yebO (Uncharacterized protein YebO) in Escherichia coli

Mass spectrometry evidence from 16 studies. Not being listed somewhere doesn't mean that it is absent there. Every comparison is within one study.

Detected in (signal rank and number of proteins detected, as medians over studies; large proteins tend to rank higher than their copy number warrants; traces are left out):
  cultured cells [rank 1200 of 2100 (13 studies, middle half 1100 to 1400)]

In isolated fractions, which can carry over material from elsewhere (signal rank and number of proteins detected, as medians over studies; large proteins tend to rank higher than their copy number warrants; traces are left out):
  cultured cells, extracellular vesicles [rank 45 of 580 (1 study)]
  cultured cells, insoluble fraction [rank 510 of 1900 (1 study)]

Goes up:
  aerobic vs anaerobic growth, wild type — uropathogenic Escherichia coli CFT073 cells grown in MOPS glucose minimal medium — 1.8x (n=3)
  nitroxoline-resistant mutant M10 vs wild type — Escherichia coli ATCC 25922 grown to early stationary phase in Mueller-Hinton broth — 3.1x (n=4)
  glucose plus casamino acids vs glucose only, strain LY177 — Escherichia coli cells grown in M9 minimal medium — 1.9x (n=3)

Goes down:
  tolC ybjP double deletion vs wild type, stationary phase — Escherichia coli BW25113 cells grown in Mueller Hinton broth, stationary phase — 2.1x (n=3)